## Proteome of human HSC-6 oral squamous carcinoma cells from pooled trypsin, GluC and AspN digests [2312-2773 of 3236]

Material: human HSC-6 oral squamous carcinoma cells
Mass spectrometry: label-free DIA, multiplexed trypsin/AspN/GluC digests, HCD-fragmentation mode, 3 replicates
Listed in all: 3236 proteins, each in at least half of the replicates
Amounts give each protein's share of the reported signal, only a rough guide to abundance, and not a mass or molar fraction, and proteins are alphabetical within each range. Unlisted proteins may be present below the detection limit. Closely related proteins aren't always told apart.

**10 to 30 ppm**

| gene name | description |
| --- | --- |
| ABHD10 | Palmitoyl-protein thioesterase ABHD10, mitochondrial |
| ABHD12 | Lysophosphatidylserine lipase ABHD12 |
| ACOT1 | Acyl-coenzyme A thioesterase 1 |
| ACSF2 | Medium-chain acyl-CoA ligase ACSF2, mitochondrial |
| ADAM9 | Disintegrin and metalloproteinase domain-containing protein 9 |
| ADD1 | Alpha-adducin |
| ADI1 | Acireductone dioxygenase |
| ADIRF | Adipogenesis regulatory factor |
| ADISSP | Adipose-secreted signaling protein |
| ADSL | Adenylosuccinate lyase |
| AKAP12 | A-kinase anchor protein 12 |
| ALDH4A1 | Delta-1-pyrroline-5-carboxylate dehydrogenase, mitochondrial |
| ALG2 | Alpha-1,3/1,6-mannosyltransferase ALG2 |
| ANAPC7 | Anaphase-promoting complex subunit 7 |
| ANXA4 | Annexin A4 |
| AP1G1 | AP-1 complex subunit gamma-1 |
| AP2A2 | AP-2 complex subunit alpha-2 |
| APOBEC3C | DNA dC->dU-editing enzyme APOBEC-3C |
| APTX | Aprataxin |
| ARFGAP1 | ADP-ribosylation factor GTPase-activating protein 1 |
| ARFIP1 | Arfaptin-1 |
| ARFIP2 | Arfaptin-2 |
| ARHGDIB | Rho GDP-dissociation inhibitor 2 |
| ASAH1 | Acid ceramidase |
| ATL2 | Atlastin-2 |
| ATP2B4 | Plasma membrane calcium-transporting ATPase 4 |
| ATP5MK | ATP synthase F(0) complex subunit k, mitochondrial |
| ATP6AP2 | Renin receptor |
| ATP6V0D1 | V-type proton ATPase subunit d 1 |
| ATP6V1B2 | V-type proton ATPase subunit B, brain isoform |
| ATP6V1G1 | V-type proton ATPase subunit G 1 |
| ATP6V1H | V-type proton ATPase subunit H |
| ATRX | Transcriptional regulator ATRX |
| B4GALT1 | Beta-1,4-galactosyltransferase 1 |
| BACC1 | BPTF-associated chromatin complex component 1 |
| BAD | Bcl2-associated agonist of cell death |
| BAG3 | BAG family molecular chaperone regulator 3 |
| BAZ1B | Tyrosine-protein kinase BAZ1B |
| BAZ2A | Bromodomain adjacent to zinc finger domain protein 2A |
| BCAT2 | Branched-chain-amino-acid aminotransferase, mitochondrial |
| BCL9L | B-cell CLL/lymphoma 9-like protein |
| BDH1 | D-beta-hydroxybutyrate dehydrogenase, mitochondrial |
| BPNT1 | 3'(2'),5'-bisphosphate nucleotidase 1 |
| BPNT2 | Golgi-resident adenosine 3',5'-bisphosphate 3'-phosphatase |
| BRD2 | Bromodomain-containing protein 2 |
| BRD4 | Bromodomain-containing protein 4 |
| BRI3BP | BRI3-binding protein |
| BRK1 | Protein BRICK1 |
| BUD13 | BUD13 homolog |
| C1D | Nuclear nucleic acid-binding protein C1D |
| CALD1 | Caldesmon |
| CAMK2D | Calcium/calmodulin-dependent protein kinase type II subunit delta |
| CAPG | Macrophage-capping protein |
| CARM1 | Histone-arginine methyltransferase CARM1 |
| CBFB | Core-binding factor subunit beta |
| CCDC137 | Coiled-coil domain-containing protein 137 |
| CDA | Cytidine deaminase |
| CDCA8 | Borealin |
| CDKAL1 | Threonylcarbamoyladenosine tRNA methylthiotransferase |
| CDYL | Chromodomain Y-like protein |
| CFL2 | Cofilin-2 |
| CHAF1A | Chromatin assembly factor 1 subunit A |
| CHAF1B | Chromatin assembly factor 1 subunit B |
| CHAMP1 | Chromosome alignment-maintaining phosphoprotein 1 |
| CHCHD4 | Mitochondrial intermembrane space import and assembly protein 40 |
| CHCHD6 | MICOS complex subunit MIC25 |
| CHMP1A | Charged multivesicular body protein 1a |
| CHMP3 | Charged multivesicular body protein 3 |
| CHMP5 | Charged multivesicular body protein 5 |
| CHORDC1 | Cysteine and histidine-rich domain-containing protein 1 |
| CISD2 | CDGSH iron-sulfur domain-containing protein 2 |
| CKAP5 | Cytoskeleton-associated protein 5 |
| CLNS1A | Methylosome subunit pICln |
| CLPP | ATP-dependent Clp protease proteolytic subunit, mitochondrial |
| CMBL | Carboxymethylenebutenolidase homolog |
| CMSS1 | Protein CMSS1 |
| COASY | Bifunctional coenzyme A synthase |
| COIL | Coilin |
| COPS5 | COP9 signalosome complex subunit 5 |
| COQ8B | Atypical kinase COQ8B, mitochondrial |
| COX11 | Cytochrome c oxidase assembly protein COX11, mitochondrial |
| COX16 | Cytochrome c oxidase assembly protein COX16 homolog, mitochondrial |
| CRELD2 | Protein disulfide isomerase CRELD2 |
| CRNKL1 | Crooked neck-like protein 1 |
| CRTAP | Cartilage-associated protein |
| CRYBG1 | Beta/gamma crystallin domain-containing protein 1 |
| CRYZ | Quinone oxidoreductase |
| CSNK1D | Casein kinase I isoform delta |
| CST3 | Cystatin-C |
| CSTB | Cystatin-B |
| CTSZ | Cathepsin Z |
| CUL4A | Cullin-4A |
| CUL4B | Cullin-4B |
| CUSTOS | Protein CUSTOS |
| CYB5A | Cytochrome b5 |
| DAG1 | Dystroglycan 1 |
| DCUN1D5 | DCN1-like protein 5 |
| DDX10 | Probable ATP-dependent RNA helicase DDX10 |
| DDX19A | ATP-dependent RNA helicase DDX19A |
| DDX51 | ATP-dependent RNA helicase DDX51 |
| DDX55 | ATP-dependent RNA helicase DDX55 |
| DENR | Density-regulated protein |
| DERL2 | Derlin-2 |
| DHCR7 | 7-dehydrocholesterol reductase |
| DHX16 | Pre-mRNA-splicing factor ATP-dependent RNA helicase DHX16 |
| DIMT1 | Dimethyladenosine transferase |
| DIS3 | Exosome complex exonuclease RRP44 |
| DLG1 | Disks large homolog 1 |
| DMAP1 | DNA methyltransferase 1-associated protein 1 |
| DNAJC13 | DnaJ homolog subfamily C member 13 |
| DNAJC2 | DnaJ homolog subfamily C member 2 |
| DNAJC9 | DnaJ homolog subfamily C member 9 |
| DNASE2 | Deoxyribonuclease-2-alpha |
| DNTTIP1 | Deoxynucleotidyltransferase terminal-interacting protein 1 |
| DOCK7 | Dedicator of cytokinesis protein 7 |
| DSC3 | Desmocollin-3 |
| DYNLRB1 | Dynein light chain roadblock-type 1 |
| EAPP | E2F-associated phosphoprotein |
| ECI2 | Enoyl-CoA delta isomerase 2 |
| ECSIT | Evolutionarily conserved signaling intermediate in Toll pathway, mitochondrial |
| EFNB1 | Ephrin-B1 |
| EHD1 | EH domain-containing protein 1 |
| EHHADH | Peroxisomal bifunctional enzyme |
| ELOA | Elongin-A |
| EMC3 | ER membrane protein complex subunit 3 |
| ENAH | Protein enabled homolog |
| EPB41L1 | Band 4.1-like protein 1 |
| ERGIC1 | Endoplasmic reticulum-Golgi intermediate compartment protein 1 |
| ERMP1 | Endoplasmic reticulum metallopeptidase 1 |
| ESRP2 | Epithelial splicing regulatory protein 2 |
| FAHD2A | Oxaloacetate tautomerase FAHD2A, mitochondrial |
| FAM91A1 | Protein FAM91A1 |
| FAM98A | Protein FAM98A |
| FHAD1 | Forkhead-associated domain-containing protein 1 |
| FLAD1 | FAD synthase |
| FLNC | Filamin-C |
| FLYWCH2 | FLYWCH family member 2 |
| FN1 | Fibronectin |
| FNBP4 | Formin-binding protein 4 |
| FNDC3A | Fibronectin type-III domain-containing protein 3A |
| FNDC3B | Fibronectin type III domain-containing protein 3B |
| FOXRED1 | FAD-dependent oxidoreductase domain-containing protein 1 |
| FTL | Ferritin light chain |
| GABPB1 | GA-binding protein subunit beta-1 |
| GALNT3 | Polypeptide N-acetylgalactosaminyltransferase 3 |
| GATB | Glutamyl-tRNA(Gln) amidotransferase subunit B, mitochondrial |
| GATC | Glutamyl-tRNA(Gln) amidotransferase subunit C, mitochondrial |
| GCN1 | Stalled ribosome sensor GCN1 |
| GFM2 | Ribosome-releasing factor 2, mitochondrial |
| GGCT | Gamma-glutamylcyclotransferase |
| GIGYF2 | GRB10-interacting GYF protein 2 |
| GIPC1 | PDZ domain-containing protein GIPC1 |
| GLA | Alpha-galactosidase A |
| GLOD4 | Glyoxalase domain-containing protein 4 |
| GM2A | Ganglioside GM2 activator |
| GMFB | Glia maturation factor beta |
| GNA13 | Guanine nucleotide-binding protein subunit alpha-13 |
| GOLGA7 | Golgin subfamily A member 7 |
| GOLGB1 | Golgin subfamily B member 1 |
| GOLM1 | Golgi membrane protein 1 |
| GOT1 | Aspartate aminotransferase, cytoplasmic |
| GPKOW | G-patch domain and KOW motifs-containing protein |
| GRB2 | Growth factor receptor-bound protein 2 |
| GSDMD | Gasdermin-D |
| GSR | Glutathione reductase, mitochondrial |
| GTF2F1 | General transcription factor IIF subunit 1 |
| GTF2F2 | General transcription factor IIF subunit 2 |
| GTF2H1 | General transcription factor IIH subunit 1 |
| GTF3C4 | General transcription factor 3C polypeptide 4 |
| GTPBP10 | GTP-binding protein 10 |
| GTPBP3 | 5-taurinomethyluridine-[tRNA] synthase subunit GTPB3, mitochondrial |
| HAT1 | Histone acetyltransferase type B catalytic subunit |
| HEATR3 | HEAT repeat-containing protein 3 |
| HGH1 | Protein HGH1 homolog |
| HGS | Hepatocyte growth factor-regulated tyrosine kinase substrate |
| HMGN1 | Non-histone chromosomal protein HMG-14 |
| HMGN4 | High mobility group nucleosome-binding domain-containing protein 4 |
| HOMER3 | Homer protein homolog 3 |
| HSPA4L | Heat shock 70 kDa protein 4L |
| HYPK | Huntingtin-interacting protein K |
| IGFBP7 | Insulin-like growth factor-binding protein 7 |
| ILKAP | Integrin-linked kinase-associated serine/threonine phosphatase 2C |
| IMUP | Immortalization up-regulated protein |
| ING5 | Inhibitor of growth protein 5 |
| INTS13 | Integrator complex subunit 13 |
| INTS6 | Integrator complex subunit 6 |
| IST1 | IST1 homolog |
| ITGAV | Integrin alpha-V |
| JPT2 | Jupiter microtubule associated homolog 2 |
| KAT7 | Histone acetyltransferase KAT7 |
| KDM3B | Lysine-specific demethylase 3B |
| KGD4 | Alpha-ketoglutarate dehydrogenase component 4 |
| KIAA1671 | Uncharacterized protein KIAA1671 |
| KIAA2013 | Uncharacterized protein KIAA2013 |
| KIFC1 | Kinesin-like protein KIFC1 |
| KNOP1 | Lysine-rich nucleolar protein 1 |
| KPNA6 | Importin subunit alpha-7 |
| KRAS | GTPase KRas |
| KRT2 | Keratin, type II cytoskeletal 2 epidermal |
| LACTB | Serine beta-lactamase-like protein LACTB, mitochondrial |
| LAMA5 | Laminin subunit alpha-5 |
| LAMB1 | Laminin subunit beta-1 |
| LARS2 | Leucine--tRNA ligase, mitochondrial |
| LGALS8 | Galectin-8 |
| LIPA | Lysosomal acid lipase/cholesteryl ester hydrolase |
| LLPH | Protein LLP homolog |
| LMF2 | Lipase maturation factor 2 |
| LRRC1 | Leucine-rich repeat-containing protein 1 |
| LRRC41 | Leucine-rich repeat-containing protein 41 |
| LRRC8A | Volume-regulated anion channel subunit LRRC8A |
| LRRFIP1 | Leucine-rich repeat flightless-interacting protein 1 |
| LSR | Lipolysis-stimulated lipoprotein receptor |
| LSS | Lanosterol synthase |
| LY6K | Lymphocyte antigen 6K |
| MACROH2A2 | Core histone macro-H2A.2 |
| MAD1L1 | Mitotic spindle assembly checkpoint protein MAD1 |
| MAN1B1 | Endoplasmic reticulum mannosyl-oligosaccharide 1,2-alpha-mannosidase |
| MAN2A1 | Alpha-mannosidase 2 |
| MAP2K1 | Dual specificity mitogen-activated protein kinase kinase 1 |
| MAPK14 | Mitogen-activated protein kinase 14 |
| MAX | Protein max |
| MCAT | Malonyl-CoA-acyl carrier protein transacylase, mitochondrial |
| ME2 | NAD-dependent malic enzyme, mitochondrial |
| MEAK7 | MTOR-associated protein MEAK7 |
| MED21 | Mediator of RNA polymerase II transcription subunit 21 |
| MET | Hepatocyte growth factor receptor |
| MGAT2 | Alpha-1,6-mannosyl-glycoprotein 2-beta-N-acetylglucosaminyltransferase |
| MGME1 | Mitochondrial genome maintenance exonuclease 1 |
| MLF2 | Myeloid leukemia factor 2 |
| MNAT1 | CDK-activating kinase assembly factor MAT1 |
| MORF4L1 | Mortality factor 4-like protein 1 |
| MPC1 | Mitochondrial pyruvate carrier 1 |
| MPHOSPH6 | M-phase phosphoprotein 6 |
| MRPL30 | Large ribosomal subunit protein uL30m |
| MRPL33 | Large ribosomal subunit protein bL33m |
| MRPL52 | Large ribosomal subunit protein mL52 |
| MRPL55 | Large ribosomal subunit protein mL55 |
| MSH2 | DNA mismatch repair protein Msh2 |
| MSH6 | DNA mismatch repair protein Msh6 |
| MSI2 | RNA-binding protein Musashi homolog 2 |
| MT-ATP8 | ATP synthase F(0) complex subunit 8 |
| MTX1 | Metaxin-1 |
| MVP | Major vault protein |
| MYO6 | Unconventional myosin-VI |
| NAA10 | N-alpha-acetyltransferase 10 |
| NACC1 | Nucleus accumbens-associated protein 1 |
| NAE1 | NEDD8-activating enzyme E1 regulatory subunit |
| NAMPT | Nicotinamide phosphoribosyltransferase |
| NANS | N-acetylneuraminate-9-phosphate synthase |
| NAXE | NAD(P)H-hydrate epimerase |
| NBN | Nibrin |
| NCAPD2 | Condensin complex subunit 1 |
| NCAPG | Condensin complex subunit 3 |
| NCAPH | Condensin complex subunit 2 |
| NCOR2 | Nuclear receptor corepressor 2 |
| NDC1 | Nucleoporin NDC1 |
| NDUFA3 | NADH dehydrogenase [ubiquinone] 1 alpha subcomplex subunit 3 |
| NDUFB5 | NADH dehydrogenase [ubiquinone] 1 beta subcomplex subunit 5, mitochondrial |
| NELFA | Negative elongation factor A |
| NFYA | Nuclear transcription factor Y subunit alpha |
| NHSL3 | NHS-like protein 3 |
| NLN | Neurolysin, mitochondrial |
| NNT | NAD(P) transhydrogenase, mitochondrial |
| NOA1 | Nitric oxide-associated protein 1 |
| NOL8 | Nucleolar protein 8 |
| NOMO1 | BOS complex subunit NOMO1 |
| NOSIP | Nitric oxide synthase-interacting protein |
| NQO1 | NAD(P)H dehydrogenase [quinone] 1 |
| NSUN4 | 5-cytosine rRNA methyltransferase NSUN4 |
| NT5C3A | Cytosolic 5'-nucleotidase 3A |
| NTMT1 | N-terminal Xaa-Pro-Lys N-methyltransferase 1 |
| NUDT5 | ADP-sugar pyrophosphatase |
| NUP88 | Nuclear pore complex protein Nup88 |
| NVL | Nuclear valosin-containing protein-like |
| OASL | 2'-5'-oligoadenylate synthase-like protein |
| OSBP | Oxysterol-binding protein 1 |
| OSBPL9 | Oxysterol-binding protein-related protein 9 |
| PAIP1 | Polyadenylate-binding protein-interacting protein 1 |
| PALLD | Palladin |
| PALS1 | Protein PALS1 |
| PALS2 | Protein PALS2 |
| PARP2 | Poly [ADP-ribose] polymerase 2 |
| PBRM1 | Protein polybromo-1 |
| PCDH7 | Protocadherin-7 |
| PCNP | PEST proteolytic signal-containing nuclear protein |
| PCYT1A | Choline-phosphate cytidylyltransferase A |
| PDCD10 | Programmed cell death protein 10 |
| PDIA5 | Protein disulfide-isomerase A5 |
| PDP1 | [Pyruvate dehydrogenase [acetyl-transferring]]-phosphatase 1, mitochondrial |
| PDPR | Pyruvate dehydrogenase phosphatase regulatory subunit, mitochondrial |
| PDS5B | Sister chromatid cohesion protein PDS5 homolog B |
| PEA15 | Astrocytic phosphoprotein PEA-15 |
| PEX14 | Peroxisomal membrane protein PEX14 |
| PGD | 6-phosphogluconate dehydrogenase, decarboxylating |
| PHAX | Phosphorylated adapter RNA export protein |
| PHF3 | PHD finger protein 3 |
| PICALM | Phosphatidylinositol-binding clathrin assembly protein |
| PIGS | GPI-anchor transamidase component PIGS |
| PIGT | GPI-anchor transamidase component PIGT |
| PIP5K1C/PIP5K1A | Phosphatidylinositol 4-phosphate 5-kinase type-1 gamma |
| PKN2 | Serine/threonine-protein kinase N2 |
| PLD3 | 5'-3' exonuclease PLD3 |
| POGLUT1 | Protein O-glucosyltransferase 1 |
| POGLUT3 | Protein O-glucosyltransferase 3 |
| POLR1D | DNA-directed RNA polymerases I and III subunit RPAC2 |
| POLR1E | DNA-directed RNA polymerase I subunit RPA49 |
| POLR1F | DNA-directed RNA polymerase I subunit RPA43 |
| POLR2L | DNA-directed RNA polymerases I, II, and III subunit RPABC5 |
| PPFIBP1 | Liprin-beta-1 |
| PPIC | Peptidyl-prolyl cis-trans isomerase C |
| PPIL3 | Peptidyl-prolyl cis-trans isomerase-like 3 |
| PPIL4 | Peptidyl-prolyl cis-trans isomerase-like 4 |
| PPP1R13L | RelA-associated inhibitor |
| PPP1R8 | Nuclear inhibitor of protein phosphatase 1 |
| PPP2R2A | Serine/threonine-protein phosphatase 2A 55 kDa regulatory subunit B alpha isoform |
| PPP2R5C | Serine/threonine-protein phosphatase 2A 56 kDa regulatory subunit gamma isoform |
| PPP4R2 | Serine/threonine-protein phosphatase 4 regulatory subunit 2 |
| PREB | Guanine nucleotide-exchange factor SEC12 |
| PRKCI | Protein kinase C iota type |
| PRKRA | Interferon-inducible double-stranded RNA-dependent protein kinase activator A |
| PRORP | Mitochondrial ribonuclease P catalytic subunit |
| PRPSAP2 | Phosphoribosyl pyrophosphate synthase-associated protein 2 |
| PRRC1 | Protein PRRC1 |
| PRRC2A | Protein PRRC2A |
| PRXL2A | Peroxiredoxin-like 2A |
| PTPN2 | Tyrosine-protein phosphatase non-receptor type 2 |
| PUM1 | Pumilio homolog 1 |
| PXN | Paxillin |
| PYURF | Protein preY, mitochondrial |
| QTRT2 | Queuine tRNA-ribosyltransferase accessory subunit 2 |
| RABL3 | Rab-like protein 3 |
| RAP1A | Ras-related protein Rap-1A |
| RAP2C | Ras-related protein Rap-2c |
| RBBP6 | E3 ubiquitin-protein ligase RBBP6 |
| RBM12 | RNA-binding protein 12 |
| RBMS2 | RNA-binding motif, single-stranded-interacting protein 2 |
| RBMX2 | RNA-binding motif protein, X-linked 2 |
| RCOR1 | REST corepressor 1 |
| RELA | Transcription factor p65 |
| RETSAT | All-trans-retinol 13,14-reductase |
| RFC3 | Replication factor C subunit 3 |
| RHEB | GTP-binding protein Rheb |
| RNF40 | E3 ubiquitin-protein ligase BRE1B |
| RO60 | RNA-binding protein RO60 |
| RP2 | Protein XRP2 |
| RPAP3 | RNA polymerase II-associated protein 3 |
| RPE | Ribulose-phosphate 3-epimerase |
| RPP14 | Ribonuclease P protein subunit p14 |
| RRP7A | Ribosomal RNA-processing protein 7 homolog A |
| RRP8 | Ribosomal RNA-processing protein 8 |
| RSL24D1 | Probable ribosome biogenesis protein RLP24 |
| RTN4IP1 | NAD(P)H oxidoreductase RTN4IP1, mitochondrial |
| SAE1 | SUMO-activating enzyme subunit 1 |
| SAP130 | Histone deacetylase complex subunit SAP130 |
| SAP30BP | SAP30-binding protein |
| SCAF11 | Protein SCAF11 |
| SCARB2 | Lysosome membrane protein 2 |
| SEC23A | Protein transport protein Sec23A |
| SEC23B | Protein transport protein Sec23B |
| SEC23IP | SEC23-interacting protein |
| SEC24C | Protein transport protein Sec24C |
| SEL1L | Protein sel-1 homolog 1 |
| SELENOF | Selenoprotein F |
| SEPHS1 | Selenide, water dikinase 1 |
| SGPL1 | Sphingosine-1-phosphate lyase 1 |
| SGPP1 | Sphingosine-1-phosphate phosphatase 1 |
| SLC25A12 | Electrogenic aspartate/glutamate antiporter SLC25A12, mitochondrial |
| SLC25A32 | Solute carrier family 25 member 32 |
| SLC27A4 | Long-chain fatty acid transport protein 4 |
| SLC2A3 | Solute carrier family 2, facilitated glucose transporter member 3 |
| SLC30A1 | Proton-coupled zinc antiporter SLC30A1 |
| SLC30A7 | Zinc transporter 7 |
| SLC44A2 | Choline transporter-like protein 2 |
| SMARCA1 | SWI/SNF-related matrix-associated actin-dependent regulator of chromatin subfamily A member 1 |
| SMS | Spermine synthase |
| SNAP29 | Synaptosomal-associated protein 29 |
| SNAPIN | SNARE-associated protein Snapin |
| SNX1 | Sorting nexin-1 |
| SNX12 | Sorting nexin-12 |
| SNX2 | Sorting nexin-2 |
| SOAT1 | Sterol O-acyltransferase 1 |
| SPAG7 | Sperm-associated antigen 7 |
| SPCS3 | Signal peptidase complex subunit 3 |
| SPIN1 | Spindlin-1 |
| SPR | Sepiapterin reductase |
| SRC | Proto-oncogene tyrosine-protein kinase Src |
| SRI | Sorcin |
| SRP54 | Signal recognition particle subunit SRP54 |
| SRPK1 | SRSF protein kinase 1 |
| STK24 | Serine/threonine-protein kinase 24 |
| STK3 | Serine/threonine-protein kinase 3 |
| STRN | Striatin |
| STUB1 | E3 ubiquitin-protein ligase CHIP |
| STX8 | Syntaxin-8 |
| STXBP3 | Syntaxin-binding protein 3 |
| SUMF1 | Formylglycine-generating enzyme |
| SYNE2 | Nesprin-2 |
| TAF9/TAF9B | Transcription initiation factor TFIID subunit 9 |
| TAPBP | Tapasin |
| TAX1BP3 | Tax1-binding protein 3 |
| TES | Testin |
| TEX264 | Testis-expressed protein 264 |
| TFAP4 | Transcription factor AP-4 |
| TFIP11 | Tuftelin-interacting protein 11 |
| THOC5 | THO complex subunit 5 |
| THYN1 | Thymocyte nuclear protein 1 |
| TIA1 | Cytotoxic granule associated RNA binding protein TIA1 |
| TIGAR | Fructose-2,6-bisphosphatase TIGAR |
| TIMM23 | Mitochondrial import inner membrane translocase subunit Tim23 |
| TIMMDC1 | Complex I assembly factor TIMMDC1, mitochondrial |
| TIPRL | TIP41-like protein |
| TLE3 | Transducin-like enhancer protein 3 |
| TM9SF1 | Transmembrane 9 superfamily member 1 |
| TMED5 | Transmembrane emp24 domain-containing protein 5 |
| TMEM11 | Transmembrane protein 11, mitochondrial |
| TMEM41B | Transmembrane protein 41B |
| TMX2 | Thioredoxin-related transmembrane protein 2 |
| TMX3 | Protein disulfide-isomerase TMX3 |
| TOM1 | Target of Myb1 membrane trafficking protein |
| TOR1AIP2 | Torsin-1A-interacting protein 2 |
| TOR1B | Torsin-1B |
| TRIM32 | E3 ubiquitin-protein ligase TRIM32 |
| TRIM33 | E3 ubiquitin-protein ligase TRIM33 |
| TRIP11 | Thyroid receptor-interacting protein 11 |
| TSNAX | Translin-associated protein X |
| TSPYL1 | Testis-specific Y-encoded-like protein 1 |
| TTYH3 | Protein tweety homolog 3 |
| TWF2 | Twinfilin-2 |
| TXNL1 | Thioredoxin-like protein 1 |
| UAP1 | UDP-N-acetylhexosamine pyrophosphorylase |
| UBA2 | SUMO-activating enzyme subunit 2 |
| UBA3 | NEDD8-activating enzyme E1 catalytic subunit |
| UBAC2 | Ubiquitin-associated domain-containing protein 2 |
| UBE2K | Ubiquitin-conjugating enzyme E2 K |
| UBQLN4 | Ubiquilin-4 |
| UBR7 | Putative E3 ubiquitin-protein ligase UBR7 |
| UCHL3 | Ubiquitin carboxyl-terminal hydrolase isozyme L3 |
| UGDH | UDP-glucose 6-dehydrogenase |
| UMPS | Uridine 5'-monophosphate synthase |
| UNG | Uracil-DNA glycosylase |
| VAMP7 | Vesicle-associated membrane protein 7 |
| VASP | Vasodilator-stimulated phosphoprotein |
| VTI1B | Vesicle transport through interaction with t-SNAREs homolog 1B |
| WAC | WW domain-containing adapter protein with coiled-coil |
| WAPL | Wings apart-like protein homolog |
| WASF2 | Actin-binding protein WASF2 |
| WDR26 | WD repeat-containing protein 26 |
| WDR5B | WD repeat-containing protein 5B |
| WIZ | Protein Wiz |
| XPO5 | Exportin-5 |
| YIPF5 | Protein YIPF5 |
| YKT6 | Synaptobrevin homolog YKT6 |
| YTHDC1 | YTH domain-containing protein 1 |
| YTHDF2 | YTH domain-containing family protein 2 |
| ZC3H13 | Zinc finger CCCH domain-containing protein 13 |
| ZC3H4 | Zinc finger CCCH domain-containing protein 4 |
| ZC3HC1 | Zinc finger C3HC-type protein 1 |
| ZDHHC5 | Palmitoyltransferase ZDHHC5 |
| ZGPAT | Zinc finger CCCH-type with G patch domain-containing protein |
| ZMAT2 | Zinc finger matrin-type protein 2 |
| ZNF593 | Zinc finger protein 593 |
| ZNF706 | Zinc finger protein 706 |